rps901 (Small ribosomal subunit protein uS4A) in Schizosaccharomyces pombe [Q09757]

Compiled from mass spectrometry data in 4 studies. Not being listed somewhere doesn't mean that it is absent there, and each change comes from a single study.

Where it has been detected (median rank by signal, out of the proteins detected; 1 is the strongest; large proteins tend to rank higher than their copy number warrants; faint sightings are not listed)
cultured cells: no. 40 of 2400 (3 studies, 40 to 290)

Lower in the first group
phosphate-free medium for 4 h vs before starvation [Schizosaccharomyces pombe whole-cell lysates]: 1.4×
phosphate-free medium for 8 h vs before starvation [Schizosaccharomyces pombe whole-cell lysates]: 2.4×
phosphate-free medium for 12 h vs before starvation [Schizosaccharomyces pombe whole-cell lysates]: 2.7×
phosphate-free medium for 24 h vs before starvation [Schizosaccharomyces pombe whole-cell lysates]: 3.3×